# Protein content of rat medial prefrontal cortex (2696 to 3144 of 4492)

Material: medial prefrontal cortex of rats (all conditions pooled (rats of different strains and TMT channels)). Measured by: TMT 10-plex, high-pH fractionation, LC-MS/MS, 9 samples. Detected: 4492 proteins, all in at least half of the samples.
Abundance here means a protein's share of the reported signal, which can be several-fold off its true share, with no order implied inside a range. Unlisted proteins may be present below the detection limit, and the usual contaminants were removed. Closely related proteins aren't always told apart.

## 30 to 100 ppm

| Gene name | Protein |
| --- | --- |
| Actl6b | Actin-like protein 6B |
| Atg7 | Ubiquitin-like modifier-activating enzyme ATG7 |
| B2m | Beta-2-microglobulin |
| Bckdhb | 2-oxoisovalerate dehydrogenase subunit beta, mitochondrial |
| Bltp1 | Bridge-like lipid transfer protein family member 1 |
| Brinp1 | BMP/retinoic acid-inducible neural-specific protein 1 |
| Cars1 | Cysteine--tRNA ligase, cytoplasmic |
| Copz1 | Coatomer subunit zeta |
| Cox7b | Cytochrome c oxidase subunit 7B, mitochondrial |
| Cul9 | Cullin-9 |
| Dctn4 | Dynactin subunit 4 |
| Doc2a | Double C2-like domain-containing protein alpha |
| Eef1d | Elongation factor 1-delta |
| Evl | Ena/VASP-like protein |
| Exog | Nuclease EXOG, mitochondrial |
| Fam171a2 | Family with sequence similarity 171, member A2 |
| Fmnl1 | Formin-like 1 |
| Gba | Glucosylceramidase |
| Hnrnph2 | Heterogeneous nuclear ribonucleoprotein H2 |
| Iqgap1 |  |
| Itgb8 | Integrin beta |
| Kpna4 | Importin subunit alpha |
| Lrrtm2 | Leucine-rich repeat transmembrane neuronal protein 2 |
| Marcksl1 | MARCKS-related protein |
| Mlst8 | Target of rapamycin complex subunit LST8 |
| Naa10 | N-terminal amino-acid N(alpha)-acetyltransferase NatA |
| Nck2 | Cytoplasmic protein |
| Nop58 | Nucleolar protein 58 |
| Nt5c3a |  |
| Nup62 | Nuclear pore glycoprotein p62 |
| Nup98 | Nuclear pore complex protein Nup98-Nup96 |
| Osbp2 | Oxysterol-binding protein |
| Osbpl2 | Oxysterol-binding protein |
| Pip4k2a | Phosphatidylinositol 5-phosphate 4-kinase type-2 alpha |
| Qng1 | Queuosine 5'-phosphate N-glycosylase/hydrolase |
| Rab33a | small monomeric GTPase |
| Rae1 | mRNA export factor |
| Ralb | Ras-related protein Ral-B |
| Ranbp3 | Ran-binding protein 3 |
| RragB/Rraga | Ras-related GTP-binding protein B |
| Sec61b |  |
| Slc16a7 | Monocarboxylate transporter 2 |
| Slc25a24 | Mitochondrial adenyl nucleotide antiporter SLC25A24 |
| Slc39a7 | Zinc transporter SLC39A7 |
| Snrpb2 | Small nuclear ribonucleoprotein polypeptide B2 |
| Ston2 | Stonin-2 |
| Strip1 | Striatin-interacting protein 1 |
| Supt5h | Transcription elongation factor SPT5 |
| Syt5 | Synaptotagmin-5 |
| Syvn1 | RING-type E3 ubiquitin transferase |
| Tppp3 | Tubulin polymerization-promoting protein family member 3 |
| Ubac1 | Ubiquitin-associated domain-containing protein 1 |
| Ubqln2 | Ubiquilin 2 |
| Ubxn1 | UBX domain-containing protein 1 |
| Ufc1 | Ubiquitin-fold modifier-conjugating enzyme 1 |
| Usp4 | Ubiquitin carboxyl-terminal hydrolase 4 |
| Vps8 | VPS8 subunit of CORVET complex |
| Zbtb8os | Protein archease |

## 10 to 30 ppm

| Symbol | Name |
| --- | --- |
| A0A0G2JXG5 |  |
| A0A0G2KBB9 |  |
| Aarsd1 | Alanyl-tRNA editing protein Aarsd1 |
| Aasdhppt | L-aminoadipate-semialdehyde dehydrogenase-phosphopantetheinyl transferase |
| Abcb9 | ABC-type oligopeptide transporter ABCB9 |
| Abcf2 | ATP-binding cassette sub-family F member 2 |
| Abraxas2 | Abraxas 2, BRISC complex subunit |
| Abtb3 | Ankyrin repeat- and BTB/POZ domain-containing protein 3 |
| Acan | Aggrecan core protein |
| Acat2 | Acetyl-CoA acetyltransferase, cytosolic |
| Acot11 | Acyl-coenzyme A thioesterase 11 |
| Acot13 | Acyl-CoA thioesterase 13 |
| Actr10 | Actin-related protein 10 |
| Adgrg1 | Adhesion G-protein coupled receptor G1 |
| Adprs | ADP-ribosylhydrolase ARH3 |
| Aifm3 | Apoptosis-inducing factor 3 |
| Akr1c15 | Aldo-keto reductase family 1 member C15 |
| Alyref | Aly/REF export factor |
| Amt | Aminomethyltransferase |
| Ankrd28 | Ankyrin repeat domain 28 |
| Ankrd34a | Ankyrin repeat domain-containing protein 34A |
| Ap3m1 | AP-3 complex subunit mu-1 |
| Apba1 | Amyloid-beta A4 precursor protein-binding family A member 1 |
| Apoc1 | Apolipoprotein C-I |
| Arf6 | ADP-ribosylation factor 6 |
| Arhgap26 | Rho GTPase-activating protein 26 |
| Arhgap39 | Rho GTPase-activating protein 39 |
| Arhgef18 | Rho/Rac guanine nucleotide exchange factor 18 |
| Arl6ip5 | PRA1 family protein 3 |
| Arpc1b | Actin-related protein 2/3 complex subunit 1B |
| Asmtl | Acetylserotonin O-methyltransferase-like |
| Atg3 | Ubiquitin-like-conjugating enzyme ATG3 |
| Atp6ap1 | V-type proton ATPase subunit S1 |
| Babam1 | BRISC and BRCA1-A complex member 1 |
| Bad | Bcl2-associated agonist of cell death |
| Bcam | Basal cell adhesion molecule |
| Bltp3a | Bridge-like lipid transfer protein family member 3A |
| Bnip1 | Vesicle transport protein SEC20 |
| Bnip3 | BCL2 interacting protein 3 |
| Braf | non-specific serine/threonine protein kinase |
| Bri3bp | Bri3 binding protein |
| Brsk2 | Serine/threonine-protein kinase BRSK2 |
| Bsdc1 | BSD domain containing 1 |
| C1ql3 | Adiponectin j |
| C4 | Complement C4 |
| Ca8 | Carbonic anhydrase-related protein |
| Cacna1a | Voltage-dependent P/Q-type calcium channel subunit alpha-1A |
| Cacna2d2 | Voltage-dependent calcium channel subunit alpha-2/delta-2 |
| Cacnb3 | Voltage-dependent L-type calcium channel subunit beta-3 |
| Cadps2 | Calcium dependent secretion activator 2 |
| Camk2n1 | Calcium/calmodulin-dependent protein kinase II inhibitor 1 |
| Carm1 | Translocase of inner mitochondrial membrane 29 |
| Cast | Calpastatin |
| Cav1 | Caveolin-1 |
| Cavin2 | Caveolae-associated protein 2 |
| Ccdc127 | Coiled-coil domain-containing protein 127 |
| Ccdc66 | Coiled-coil domain containing 66 |
| Ccny | Cyclin Y |
| Ccz1 | CCZ1 homolog, vacuolar protein trafficking and biogenesis associated |
| Cd2bp2 | CD2 antigen cytoplasmic tail-binding protein 2 |
| Cd44 | CD44 antigen |
| Cdc5l | Cell division cycle 5-like protein |
| Celf1 | CUGBP Elav-like family member 1 |
| Ces1c | Carboxylesterase 1C |
| Cfdp1 | Craniofacial development protein 1 |
| Cfh |  |
| Chchd4 | Mitochondrial intermembrane space import and assembly protein 40 |
| Chl1 | Neural cell adhesion molecule L1-like protein |
| Chmp6 | Charged multivesicular body protein 6 |
| Cisd3 | CDGSH iron sulfur domain 3 |
| Cldnd1 | Claudin domain containing 1 |
| Cmip | C-Maf-inducing protein |
| Cntn2 | Contactin-2 |
| Cntn5 | Contactin-5 |
| Coa7 | Cytochrome c oxidase assembly factor 7 |
| Col18a1 | Collagen type XVIII alpha 1 chain |
| Cox17 | Cytochrome c oxidase copper chaperone |
| Cpeb2 | Cytoplasmic polyadenylation element binding protein 2 |
| Cpox | Oxygen-dependent coproporphyrinogen-III oxidase, mitochondrial |
| Cpq | Carboxypeptidase Q |
| Cr1l | Complement component receptor 1-like protein |
| Csnk1a1 | Casein kinase I isoform alpha |
| Cuta | Protein CutA |
| Cyth3 | Cytohesin-3 |
| D2hgdh | D-2-hydroxyglutarate dehydrogenase, mitochondrial |
| Dag1 | Dystroglycan 1 |
| Dars2 | Aspartate--tRNA ligase, mitochondrial |
| Dcaf8 | DDB1- and CUL4-associated factor 8 |
| Dcps | m7GpppX diphosphatase |
| Dctn5 | Dynactin subunit 5 |
| Dctn6 |  |
| Dcun1d2 | DCN1-like protein |
| Dcun1d3 | DCN1-like protein 3 |
| Ddhd1 | DDHD domain containing 1 |
| Dennd1a | DENN domain containing 1A |
| Dennd5a | DENN domain-containing protein 5A |
| Dgka | Diacylglycerol kinase alpha |
| Dgkd | Diacylglycerol kinase |
| Dgke | Diacylglycerol kinase |
| Dhx30 | ATP-dependent RNA helicase DHX30 |
| Diras1 | DIRAS family GTPase 1 |
| Dmwd | DM1 locus, WD repeat containing |
| Dnajc8 | DnaJ homolog subfamily C member 8 |
| Dnal1 | Dynein axonemal light chain 1 |
| Dnph1 | 5-hydroxymethyl-dUMP N-hydrolase |
| Dock7 | Dedicator of cytokinesis 7 |
| Dpp9 | dipeptidyl-peptidase IV |
| Dut | Deoxyuridine 5'-triphosphate nucleotidohydrolase |
| Edf1 | Endothelial differentiation-related factor 1 |
| Ehd1 | EH domain-containing protein 1 |
| Eif3d | Eukaryotic translation initiation factor 3 subunit D |
| Eif3g | Eukaryotic translation initiation factor 3 subunit G |
| Elmo1 | Engulfment and cell motility 1 |
| Emc6 | ER membrane protein complex subunit 6 |
| Epdr1 | Mammalian ependymin-related protein 1 |
| Epha5 | Ephrin type-A receptor 5 |
| Epha7 | Ephrin type-A receptor 7 |
| Ephb2 | receptor protein-tyrosine kinase |
| Ephx1 | Epoxide hydrolase 1 |
| Ermp1 | Endoplasmic reticulum metallopeptidase 1 |
| Esyt2 | Extended synaptotagmin-2 |
| Evi5l | Ecotropic viral integration site 5-like |
| Fabp7 | Fatty acid-binding protein, brain |
| Faf2 | FAS-associated factor 2 |
| Faim | Fas apoptotic inhibitory molecule 1 |
| Fam107a | Actin-associated protein FAM107A |
| Fam171a1 | Family with sequence similarity 171, member A1 |
| Fam185a |  |
| Fam91a1 | Fam91a1 protein |
| Fastkd2 | FAST kinase domain-containing protein 2, mitochondrial |
| Flad1 |  |
| Fmr1 | Fragile X messenger ribonucleoprotein 1 |
| Frrs1l | DOMON domain-containing protein FRRS1L |
| Fryl | FRY like transcription coactivator |
| Fxyd7 | FXYD domain-containing ion transport regulator 7 |
| Fyn | Tyrosine-protein kinase Fyn |
| Gabra2 | Gamma-aminobutyric acid receptor subunit alpha-2 |
| Gabrg2 | Gamma-aminobutyric acid receptor subunit gamma-2 |
| Gcc2 | GRIP and coiled-coil domain-containing protein 2 |
| Gclc | Glutamate--cysteine ligase catalytic subunit |
| Ggct | gamma-glutamylcyclotransferase |
| Gid8 |  |
| Gjc3 | Gap junction protein |
| Gmppa | Mannose-1-phosphate guanylyltransferase regulatory subunit alpha |
| Gmppb |  |
| Gng10 | Guanine nucleotide-binding protein subunit gamma |
| Gng12 | Guanine nucleotide-binding protein subunit gamma |
| Golga2 | Golgin subfamily A member 2 |
| Golph3 | Golgi phosphoprotein 3 |
| Gprasp1 | G-protein coupled receptor-associated sorting protein 1 |
| Grip2 | Glutamate receptor-interacting protein 2 |
| Grk6 | G protein-coupled receptor kinase 6 |
| Grn | Progranulin |
| Gsdme | Gasdermin E |
| Gtf2a2 | Transcription initiation factor IIA subunit 2 |
| Gys1 | Glycogen [starch] synthase, muscle |
| H2az1 | Histone H2A.Z |
| Habp4 | Intracellular hyaluronan-binding protein 4 |
| Hapln2 | Hyaluronan and proteoglycan link protein 2 |
| Hexb | Beta-hexosaminidase subunit beta |
| Hip1 | Huntingtin interacting protein 1 |
| Hmgcl | Hydroxymethylglutaryl-CoA lyase, mitochondrial |
| Hnrnph3 | Heterogeneous nuclear ribonucleoprotein H3 |
| Hsbp1 | Heat shock factor-binding protein 1 |
| Hsd17b11 | Estradiol 17-beta-dehydrogenase 11 |
| Hspa12b | Heat shock protein family A (Hsp70) member 12B |
| Hspbp1 | Hsp70-binding protein 1 |
| Igbp1 | Immunoglobulin-binding protein 1 |
| Ighm | Immunoglobulin heavy constant epsilon |
| Igsf9b | Protein turtle homolog B |
| Il1rap | Interleukin-1 receptor accessory protein |
| Insr | Insulin receptor |
| Iqgap2 | IQ motif containing GTPase activating protein 2 |
| Isca2 | Iron-sulfur cluster assembly 2 |
| Itfg1 | T-cell immunomodulatory protein |
| Jakmip1 | Janus kinase and microtubule-interacting protein 1 |
| Jam3 | Junctional adhesion molecule C |
| Kbtbd3 | Kelch repeat and BTB domain containing 3 |
| Kcna2 | Potassium voltage-gated channel subfamily A member 2 |
| Kcnb1 | Potassium voltage-gated channel subfamily B member 1 |
| Kcnip4 | Kv channel-interacting protein 4 |
| Kidins220 | Kinase D-interacting substrate of 220 kDa |
| Kif13b | Kinesin 13B |
| Lama4 | Laminin subunit alpha-4 |
| Lamp5 | Lysosome-associated membrane glycoprotein 5 |
| Lemd3 | Inner nuclear membrane protein Man1 |
| Limk1 | LIM domain kinase 1 |
| Lnpk | Endoplasmic reticulum junction formation protein lunapark |
| LOC682489 |  |
| Lrrc49 | Leucine-rich repeat-containing protein 49 |
| Lrrc4b | Leucine-rich repeat-containing protein 4B |
| Lrrtm4 | Leucine-rich repeat transmembrane neuronal protein 4 |
| Lxn | Latexin |
| Lyrm1 | LYR motif-containing protein 1 |
| Lzic | Protein LZIC |
| Maged1 | Melanoma-associated antigen D1 |
| Magi3 | Membrane-associated guanylate kinase, WW and PDZ domain-containing protein 3 |
| Mapk8 | Mitogen-activated protein kinase 8 |
| Mark3 | MAP/microtubule affinity-regulating kinase 3 |
| Mark4 | non-specific serine/threonine protein kinase |
| Mast3 | non-specific serine/threonine protein kinase |
| Mcam | Cell surface glycoprotein MUC18 |
| Mcrip1 | Mapk-regulated corepressor-interacting protein 1 |
| Metap2 | Methionine aminopeptidase 2 |
| Mfsd4a | Major facilitator superfamily domain-containing protein 4A |
| Mib1 | E3 ubiquitin-protein ligase MIB1 |
| Mios | Meiosis regulator for oocyte development |
| Mlc1 | Modulator of VRAC current 1 |
| Mllt11 | Protein AF1q |
| Mms19 | MMS19 nucleotide excision repair protein |
| Mon2 | Protein MON2 homolog |
| Mrpl37 | Large ribosomal subunit protein mL37 |
| Mt-nd4 | NADH-ubiquinone oxidoreductase chain 4 |
| Mta1 | Metastasis-associated protein MTA1 |
| Mtmr7 | Myotubularin related protein 7 |
| Mtx3 |  |
| Myl6b |  |
| Myo1c | Unconventional myosin-Ic |
| Naa25 | N-alpha-acetyltransferase 25, NatB auxiliary subunit |
| Naa35 | N-alpha-acetyltransferase 35, NatC auxiliary subunit |
| Nagk | N-acetyl-D-glucosamine kinase |
| Nav3 | Neuron navigator 3 |
| Nbas | NBAS subunit of NRZ tethering complex |
| Ncoa5 | Nuclear receptor coactivator 5 |
| Ncor2 | Nuclear receptor co-repressor 2 |
| Ndrg1 | Protein NDRG1 |
| Ndufaf1 | Complex I intermediate-associated protein 30, mitochondrial |
| Necab2 | N-terminal EF-hand calcium-binding protein 2 |
| Nell2 | Protein kinase C-binding protein NELL2 |
| Nemf | Ribosome quality control complex subunit NEMF |
| Nherf2 | Na(+)/H(+) exchange regulatory cofactor NHE-RF2 |
| Nhlrc2 | NHL repeat-containing protein 2 |
| Nrbp2 | Nuclear receptor binding protein 2 |
| Nt5c3b | 7-methylguanosine phosphate-specific 5'-nucleotidase |
| Ntng2 | Netrin-G2 |
| Nup37 | Nucleoporin Nup37 |
| Ociad1 | OCIA domain-containing protein 1 |
| Olfm3 | Noelin-3 |
| Opalin | Opalin |
| Osbpl6 | Oxysterol-binding protein |
| Osbpl8 | Oxysterol-binding protein |
| P01836 | Ig kappa chain C region, A allele |
| P33monox | Putative monooxygenase p33MONOX |
| Pafah1b2 | Platelet-activating factor acetylhydrolase IB subunit alpha2 |
| Pars2 | Probable proline--tRNA ligase, mitochondrial |
| Pcdh10 | Protocadherin 10 |
| Pdcd6 | Programmed cell death protein 6 |
| Pdcl3 | Phosducin-like protein 3 |
| Pdlim5 | PDZ and LIM domain protein 5 |
| Pdxdc1 | Pyridoxal-dependent decarboxylase domain-containing protein 1 |
| Pex5 | Peroxisomal targeting signal 1 receptor |
| Phf5a | PHD finger-like domain-containing protein 5A |
| Pikfyve | 1-phosphatidylinositol 3-phosphate 5-kinase |
| Pip5k1a | Phosphatidylinositol 4-phosphate 5-kinase type-1 alpha |
| Plekha7 | Pleckstrin homology domain containing A7 |
| Plxna2 | Plexin-A2 |
| Plxnc1 | Plexin-C1 |
| Poglut1 | Protein O-glucosyltransferase 1 |
| Polr2a | DNA-directed RNA polymerase |
| Polr2b | DNA-directed RNA polymerase |
| Pon2 | Serum paraoxonase/arylesterase 2 |
| Ppfia1 | PTPRF interacting protein alpha 1 |
| Ppig | Peptidyl-prolyl cis-trans isomerase G |
| Ppip5k1 | Inositol hexakisphosphate and diphosphoinositol-pentakisphosphate kinase 1 |
| Ppm1k | Protein phosphatase Mn(2+)-dependent 1K |
| Ppp1r11 | E3 ubiquitin-protein ligase PPP1R11 |
| Ppp3cc | Serine/threonine-protein phosphatase |
| Prkce | Protein kinase C |
| Prkci | Protein kinase C iota type |
| Prpf19 | Pre-mRNA-processing factor 19 |
| Prpf4 | U4/U6 small nuclear ribonucleoprotein Prp4 |
| Prrc2a | Protein PRRC2A |
| Psmd5 | 26S proteasome non-ATPase regulatory subunit 5 |
| Psme2 | Proteasome activator complex subunit 2 |
| Pten | Phosphatidylinositol 3,4,5-trisphosphate 3-phosphatase and dual-specificity protein phosphatase PTEN |
| Ptgr3 | 15-oxoprostaglandin 13-reductase |
| Ptma | Prothymosin alpha |
| Ptprg | protein-tyrosine-phosphatase |
| Pttg1ip | Pituitary tumor-transforming gene 1 protein-interacting protein |
| Rab24 | RAB24, member RAS oncogene family |
| Rab5a | Ras-related protein Rab-5A |
| Rab8b | Ras-related protein Rab-8B |
| Rabep2 | Rab GTPase-binding effector protein 2 |
| Ralbp1 | RalA-binding protein 1 |
| Raly | RCG37353, isoform CRA_b |
| Ranbp9 | RAN binding protein 9 |
| Rapgef1 | CRK SH3-binding GNRP |
| Rbm39 | RNA-binding protein 39 |
| Rbmx | RNA-binding motif protein, X chromosome |
| Rell2 | RELT-like protein 2 |
| Retsat | All-trans-retinol 13,14-reductase |
| Rexo2 | Oligoribonuclease, mitochondrial |
| Rilpl1 | RILP-like protein 1 |
| Ripor1 | Rho family-interacting cell polarization regulator 1 |
| Rpl22 | Large ribosomal subunit protein eL22 |
| Rpl29 | Large ribosomal subunit protein eL29 |
| Rpsa | Small ribosomal subunit protein uS2 |
| Rwdd4 | RWD domain-containing protein 4 |
| S100a4 | Protein S100-A4 |
| Scaper | S-phase cyclin A-associated protein in the ER |
| Scarb2 | Lysosome membrane protein 2 |
| Serpinh1 | Serpin H1 |
| Serpini1 | Neuroserpin |
| Sh3bgrl2 | SH3 domain-binding glutamic acid-rich-like protein |
| Shd |  |
| Sirt3 | NAD-dependent protein deacetylase |
| Slc25a20 | Mitochondrial carnitine/acylcarnitine carrier protein |
| Slc25a25 | Mitochondrial adenyl nucleotide antiporter SLC25A25 |
| Slc25a27 | Mitochondrial uncoupling protein 4 |
| Slc25a51 | Mitochondrial nicotinamide adenine dinucleotide transporter SLC25A51 |
| Slc30a1 | Proton-coupled zinc antiporter SLC30A1 |
| Slc30a9 |  |
| Slc4a7 | Sodium bicarbonate cotransporter 3 |
| Slc6a7 | Sodium-dependent proline transporter |
| Slc6a9 | Sodium- and chloride-dependent glycine transporter 1 |
| Slc7a14 | Solute carrier family 7, member 14 |
| Slitrk5 | SLIT and NTRK-like family, member 5 |
| Smad2 | Mothers against decapentaplegic homolog 2 |
| Smarca5 |  |
| Smyd5 | Protein-lysine N-trimethyltransferase SMYD5 |
| Sncg | Gamma-synuclein |
| Snx9 |  |
| Spr | Sepiapterin reductase |
| Stat1 | Signal transducer and activator of transcription |
| Stim1 | Stromal interaction molecule 1 |
| Stk39 | STE20/SPS1-related proline-alanine-rich protein kinase |
| Stmn2 | Stathmin-2 |
| Stt3b | Dolichyl-diphosphooligosaccharide--protein glycosyltransferase subunit STT3B |
| Stx4 | Syntaxin-4 |
| Sult1d1 | Sulfotransferase 1 family member D1 |
| Supt16h | FACT complex subunit |
| Supv3l1 | ATP-dependent RNA helicase SUPV3L1, mitochondrial |
| Sv2c | Synaptic vesicle glycoprotein 2C |
| Swap70 | Switching B-cell complex subunit SWAP70 |
| Syngr1 | Synaptogyrin-1 |
| Synrg | Synergin gamma |
| Syt3 | Synaptotagmin-3 |
| Tango2 | Transport and golgi organization 2 homolog |
| Tax1bp1 | Tax1-binding protein 1 homolog |
| Tbc1d13 | TBC1 domain family member 13 |
| Tbc1d22b | TBC1 domain family, member 22B |
| Tbl1xr1 | F-box-like/WD repeat-containing protein TBL1XR1 |
| Tecpr2 | Tectonin beta-propeller repeat containing 2 |
| Tfcp2 | Transcription factor CP2 |
| Them6 | Protein THEM6 |
| Tiam1 |  |
| Timm8b | Mitochondrial import inner membrane translocase subunit Tim8 B |
| Tiprl | TIP41-like protein |
| Tmcc1 | Transmembrane and coiled-coil domain family 1 |
| Tmcc2 | Transmembrane and coiled-coil domain family 2 |
| Tmed10 | Transmembrane emp24 domain-containing protein 10 |
| Tmem132a | Transmembrane protein 132A |
| Tmem132b |  |
| Tmem263 | RGD1563325 protein |
| Tmpo | Lamina-associated polypeptide 2, isoform beta |
| Tmt1a | Thiol methyltransferase 1A |
| Tnfaip8l3 | TNF alpha induced protein 8 like 3 |
| Tomm22 | Mitochondrial import receptor subunit TOM22 homolog |
| Tor1aip1 | Torsin-1A-interacting protein 1 |
| Trappc2l | Trafficking protein particle complex subunit 2-like protein |
| Trmt10c | tRNA methyltransferase 10 homolog C |
| Trpv2 | Transient receptor potential cation channel subfamily V member 2 |
| Tsc2 | Tuberin |
| Ttc9b | Tetratricopeptide repeat domain 9B |
| Ttll12 | Tubulin tyrosine ligase like 12 |
| Ttyh1 | Protein tweety homolog 1 |
| Ttyh3 | Protein tweety homolog |
| U2af1 | U2 small nuclear RNA auxiliary factor 1 |
| Ubap2 | Ubiquitin-associated protein 2 |
| Ube2d1 | Ubiquitin-conjugating enzyme E2 D1 |
| Ube3c | Ubiquitin-protein ligase E3C |
| Ube4a | Ubiquitin conjugation factor E4 A |
| Ubr3 | E3 ubiquitin-protein ligase |
| Ubxn4 | UBX domain-containing protein 4 |
| Uchl5 | Ubiquitin carboxyl-terminal hydrolase |
| Utrn | Utrophin |
| Vac14 | Protein VAC14 homolog |
| Vps41 | Vacuolar protein sorting-associated protein 41 homolog |
| Vps50 | Syndetin |
| Vwa5a | von Willebrand factor A domain-containing protein 5A |
| Wdr26 | WD repeat-containing protein 26 |
| Wdr77 | Methylosome protein WDR77 |
| Wdr82 | WD repeat-containing protein 82 |
| Wipi1 | WD repeat domain phosphoinositide-interacting protein 1 |
| Xrcc6 | X-ray repair cross-complementing protein 6 |
| Yars2 | Tyrosine--tRNA ligase, mitochondrial |
| Zdhhc5 | Palmitoyltransferase ZDHHC5 |
| Zer1 | Protein zer-1 homolog |
| Zranb2 | Zinc finger Ran-binding domain-containing protein 2 |
| Zyg11b | Zyg-11 family member B, cell cycle regulator |
| Zzef1 | Zinc finger ZZ-type and EF-hand domain containing 1 |